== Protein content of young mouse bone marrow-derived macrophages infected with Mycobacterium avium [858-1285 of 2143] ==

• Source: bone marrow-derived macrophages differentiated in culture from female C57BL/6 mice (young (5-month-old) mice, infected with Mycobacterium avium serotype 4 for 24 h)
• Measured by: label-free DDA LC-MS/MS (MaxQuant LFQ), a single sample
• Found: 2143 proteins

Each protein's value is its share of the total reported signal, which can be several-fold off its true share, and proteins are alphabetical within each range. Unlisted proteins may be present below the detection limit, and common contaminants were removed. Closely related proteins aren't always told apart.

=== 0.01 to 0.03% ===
Abce1; Abcf1; Abi1; Acadm; Acads; Acat1; Acp1; Acp2; Adprh.
Adsl; Adss1; Ahcyl2; Aifm1; Aimp1; Aldh16a1; Anxa11; Ap1b1; Ap1m1.
Ap3d1; Apeh; Apex1; Apobr; Arhgap1; Arhgap17; Arhgap45; Arl1; Arpp19.
Asl; Atl3; Atp5mk; Bid; Blmh; Btf3l4; C1qbp; Cacybp; Cand1.
Cast; Cbx3; Cd84; Cdc37; Cdc42se2; Cdipt; Cers2; Cfp; Chtop.
Clcn7; Clint1; Commd5; Comtd1; Copg1; Cpne3; Crip1; Csf1r; Cyc1.
Cycs; Dctn1; Ddx17; Ddx39b; Degs1; Derl2; Dhrs1; Dhx9; Dnaja1.
Dnaja2; Dnase2; Dnm2; Dnpep; Dock2; Dync1i2; Dync1li1; Eea1; Eif3b.
Eif3c; Eif3f; Eif3m; Eif4a3; Eif5b; Eif6; Entpd1; Etf1; Ewsr1.
Fabp3; Farsb; Fdps; Flii; Fus; Fyb1; Gars1; Gart; Gatd3.
Get3; Glb1; Glrx3; Gm5478; Gnai3; Gnaq; Gng5; Gpsm3; Gspt1.
H1-0; Hadh; Hars1; Hdlbp; Hint2; Hmgb2; Hmgcl; Hnrnph2; Hpcal1/Hpca.
Hs1bp3; Icam1; Idh3g; Impdh2; Inpp5d; Itgb1; Ivd; Kars1; Kgd4.
Khdrbs1; Khsrp; Kif5b; Lamtor2; Lman1; Lman2; Lmnb1; Lnpep; Lpcat2.
Lrrc25; Lrrfip1; Lta4h; Lxn; Lyn; Lypla1; Lypla2; Man2b2; Map1lc3b/Map1lc3a.
Map4; Micos10; Mindy1; Mlec; Mrpl12; Mtap; Myadm; Mybbp1a; Myo1g.
Myo9b; Naa50; Nagk; Nans; Nap1l4; Nckap1l; Ncstn; Necap2; Nmt1.
Npepps; Nsf; Nsfl1c; Nt5c; Nucb1; Ogdh; Ola1; Otub1; Pafah1b2.
Pcna; Pdlim5; Pfkl; Pgrmc1; Phgdh; Piezo1; Pik3c3; Plbd2; Plcg2.
Plpbp; Pmm2; Ppp2r2a; Ppp3ca; Prep; Prkcd; Prpf19; Prps2; Psmb5.
Psmc4; Psmd3; Psmd8; Ptpn1; Purb; Pygb; Pygl; Qars1; Rab21.
Rab5a; Rab5b; Raly; Rbbp4; Rdx; Rexo2; Rtcb; S100a1; Sacm1l.
Scamp2; Sdha; Sec23b; Sec31a; Septin8; Serpinf1; Sh3pxd2b; Shmt2; Sirt2.
Skap2; Slc25a1; Slc37a2; Snap23; Snca; Snrnp70; Snu13; Sqor; Srm.
Srp72; Srp9; Srsf1; Srsf5; Stmn1; Strap; Stxbp2; Syap1; Tapbp.
Tecr; Tex264; Timm13; Tlr13; Tm9sf3; Tmem106a; Tmod3; Tmx3; Tom1.
Tor1aip1; Tpp2; Trap1; Trmt112; Twf1; Txndc5; Ubap2l; Ube2i; Ube2k.
Ubqln1; Uchl3/Uchl4; Upf1; Vars1; Vcl; Wars1.

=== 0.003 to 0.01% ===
Acadvl; Acbd3; Acly; Acox3; Acsl1; Actl6a; Actr1b; Adk; Adrm1; Aimp2; Aldh18a1; Aldh3a2; Amdhd2; Ankfy1; Ap2a2; Ap3s1; Arfgef2; Atp1a3; Atp2b1; Bola2; Btk; Bzw1; Cars1; Casp1; Ccdc47; Cd14; Cd48; Commd6; Commd9.
Comt; Cops7a; Cpt1a; Cyb5r1; Cybc1; Ddb1; Ddi2; Ddx1; Ddx19a; Decr1; Dnajc2; Eif1a; Eif2a; Eif3g; Emb; Erap1; Exoc1; FAM120A; Farsa; Fbln1; Fkbp8; Fmnl1; Fnbp1; G3bp2; Gbe1; Gdi1; Gfus; Ghitm; Gk.
Glmp; Glod4; Gmppb; Gmpr2; H2-K1; Hacd3; Hdhd2; Hnrnpul2; Hp1bp3; Iars1; Idh3b; Ilk; Isyna1; Jpt2; Kpna4; Lap3; Lars1; Letm1; Macf1; Magohb/Magoh; Mapk14; Marcksl1; Mars1; Mat2a; Matr3; Memo1; Mob1a/Mob1b; Myo1c; Myo5a.
Naa15; Naga; Nek2/Irak1; Nop56; Nptn; Nqo1; Nucb2; Nudc; Nudt21; P2rx4; Pacc1; Pacsin2; Pctp; Pcyox1; Pdcd10; Pdcd6; Pdha1; Pdxdc1; Pfdn2; Pgm1; Pgm2; Pin1; Pip4k2a; Pitpnb; Pmpcb; Ppa1; Ppp1cb; Ppp1r18; Ppp1r2.
Ppp6c; Prkaa1; Prkacb; Prkag1; Prrc1; Ptk2b; Ptpa; Ptpn18; Rab31; Rassf2; Rcc1; Rgs10; Rheb; Rpe; Rps27l; Rragc/Rragd; Scarb2; Sec11a; Sec62; Sf3b3; Sfxn1; Sh3gl1; Shtn1; Skp1; Slc25a12; Slk; Srrm2; Srsf7; Ssb.
Sugt1; Sumo2; Swap70; Taok3; Tars1; Tfg; Tmem33; Tmpo; Tmx1; Tnfaip8l2; Tns3; Tollip; Tomm22; Tomm40; Tpd52l2; Tram1; Tsn; Txn2; U2af1; U2af2; Ube2v2; Ubl5; Ubxn1; Ufd1; Uqcrb; Vma22; Vps11; Vps4b; Vps52.
Vti1b; Xpnpep1; Ykt6; Zmpste24; Zyx.